== Phosphosite changes with soluble Siglec-9 glycopolypeptide in LPS-stimulated CMAS-knockout THP-1 macrophages ==

Differentiated THP-1 macrophages lacking CMAS, and so lacking surface sialic acid, were given a soluble glycopolypeptide that binds Siglec-9, an inhibitory receptor, or vehicle, and were then stimulated briefly with low-dose LPS. Without a lipid anchor, the glycopolypeptide can only engage Siglec-9 in trans, from solution.

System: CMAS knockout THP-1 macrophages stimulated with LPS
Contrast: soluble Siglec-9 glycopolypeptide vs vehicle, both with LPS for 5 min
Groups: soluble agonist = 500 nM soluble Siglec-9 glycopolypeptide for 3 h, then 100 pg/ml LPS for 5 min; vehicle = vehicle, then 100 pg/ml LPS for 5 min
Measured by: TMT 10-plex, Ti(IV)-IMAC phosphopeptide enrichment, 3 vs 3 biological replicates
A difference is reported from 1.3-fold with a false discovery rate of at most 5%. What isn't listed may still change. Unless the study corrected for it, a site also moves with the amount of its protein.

Of 2831 phosphorylation sites compared, 23 were higher and 27 lower in “soluble agonist” than in “vehicle”.

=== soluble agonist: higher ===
HSPB1 S15 (Heat shock protein beta-1) [P04792]; 3.4-fold, 3/3 agree
TANK S225 (TRAF family member-associated NF-kappa-B activator) [Q92844]; 1.8-fold, 3/3 agree
SPAG9 T217 (C-Jun-amino-terminal kinase-interacting protein 4) [O60271]; 1.7-fold, 3/3 agree
ARHGAP27 S638 (Rho GTPase-activating protein 27) [Q6ZUM4]; 1.7-fold, 3/3 agree
MRC2 S1457 (C-type mannose receptor 2) [Q9UBG0]; 1.7-fold, 3/3 agree
PCM1 S93 (Pericentriolar material 1 protein) [Q15154]; 1.6-fold, 3/3 agree
HMGN1 S7 (Non-histone chromosomal protein HMG-14) [P05114]; 1.5-fold, 3/3 agree
RCSD1 S83 (CapZ-interacting protein) [Q6JBY9]; 1.5-fold, 3/3 agree
AHNAK S3426 (Neuroblast differentiation-associated protein AHNAK) [Q09666]; 1.5-fold, 3/3 agree
MTDH S298 (Protein LYRIC) [Q86UE4]; 1.5-fold, 3/3 agree
ACIN1 S710 (Apoptotic chromatin condensation inducer in the nucleus) [Q9UKV3]; 1.5-fold, 3/3 agree
TRIM24 S1042 (Transcription intermediary factor 1-alpha) [O15164]; 1.4-fold, 3/3 agree
MYO9B T1346 (Unconventional myosin-IXb) [Q13459]; 1.4-fold, 3/3 agree
PNN S66 (Pinin) [Q9H307]; 1.4-fold, 3/3 agree
NELFE S115 (Negative elongation factor E) [P18615]; 1.4-fold, 3/3 agree
SRRM2 S333 (Serine/arginine repetitive matrix protein 2) [Q9UQ35]; 1.4-fold, 3/3 agree
PEA15 S116 (Astrocytic phosphoprotein PEA-15) [Q15121]; 1.4-fold, 3/3 agree
RCSD1 S68 (CapZ-interacting protein) [Q6JBY9]; 1.4-fold, 3/3 agree
STMN1 S25 (Stathmin) [P16949]; 1.4-fold, 3/3 agree
MYO9B S1281 (Unconventional myosin-IXb) [Q13459]; 1.3-fold, 3/3 agree
CCAR1 S832 (Cell division cycle and apoptosis regulator protein 1) [Q8IX12]; 1.3-fold, 3/3 agree
FOXO3 S413 (Forkhead box protein O3) [O43524]; 1.3-fold, 3/3 agree
TAB2 S450 (TGF-beta-activated kinase 1 and MAP3K7-binding protein 2) [Q9NYJ8]; 1.3-fold, 3/3 agree

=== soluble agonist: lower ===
SERF2 S21 (Small EDRK-rich factor 2) [P84101]; 3.7-fold, 3/3 agree
ROCK1 S1341 (Rho-associated protein kinase 1) [Q13464]; 2.7-fold, 3/3 agree
PRKCD T507 (Protein kinase C delta type) [Q05655]; 2.1-fold, 3/3 agree
RPL24 T83 (Large ribosomal subunit protein eL24) [P83731]; 1.9-fold, 3/3 agree
MAP4K4 S900 (Mitogen-activated protein kinase kinase kinase kinase 4) [O95819]; 1.8-fold, 3/3 agree
NELFE S353 (Negative elongation factor E) [P18615]; 1.8-fold, 3/3 agree
DBNL S269 (Drebrin-like protein) [Q9UJU6]; 1.7-fold, 3/3 agree
LMNB1 S404 (Lamin-B1) [P20700]; 1.7-fold, 3/3 agree
RASGRP2 S576 (RAS guanyl-releasing protein 2) [Q7LDG7]; 1.6-fold, 3/3 agree
RASA3 S90 (Ras GTPase-activating protein 3) [Q14644]; 1.6-fold, 3/3 agree
MYO18A S728 (Unconventional myosin-XVIIIa) [Q92614]; 1.6-fold, 3/3 agree
PAK2 S141 (Serine/threonine-protein kinase PAK 2) [Q13177]; 1.6-fold, 3/3 agree
RANBP2 S1456 (E3 SUMO-protein ligase RanBP2) [P49792]; 1.6-fold, 3/3 agree
CCT2 S260 (T-complex protein 1 subunit beta) [P78371]; 1.6-fold, 3/3 agree
TBC1D15 S70 (TBC1 domain family member 15) [Q8TC07]; 1.6-fold, 3/3 agree
SUN2 S38 (SUN domain-containing protein 2) [Q9UH99]; 1.5-fold, 3/3 agree
EEF2 T57 (Elongation factor 2) [P13639]; 1.5-fold, 3/3 agree
SPN T341 (Leukosialin) [P16150]; 1.5-fold, 3/3 agree
PPP4R3A S741 (Serine/threonine-protein phosphatase 4 regulatory subunit 3A) [Q6IN85]; 1.5-fold, 3/3 agree
ATP13A3 S176 (Polyamine-transporting ATPase 13A3) [Q9H7F0]; 1.4-fold, 3/3 agree
NELFE S89 (Negative elongation factor E) [P18615]; 1.4-fold, 3/3 agree
LMNA S429 (Prelamin-A/C) [P02545]; 1.4-fold, 3/3 agree
ARHGEF2 S122 (Rho guanine nucleotide exchange factor 2) [Q92974]; 1.4-fold, 3/3 agree
ZC3H13 S1292 (Zinc finger CCCH domain-containing protein 13) [Q5T200]; 1.4-fold, 3/3 agree
SEPTIN7 T426 (Septin-7) [Q16181]; 1.3-fold, 3/3 agree
PHKB S27 (Phosphorylase b kinase regulatory subunit beta) [Q93100]; 1.3-fold, 3/3 agree
ANKS1A S647 (Ankyrin repeat and SAM domain-containing protein 1A) [Q92625]; 1.3-fold, 3/3 agree

Most changes are small. The largest rise is HSPB1 S15, a site phosphorylated by MK2 downstream of p38, which rises several-fold, and the largest fall is SERF2 S21. Decreases also include ROCK1 S1341, PRKCD T507 and MAP4K4 S900.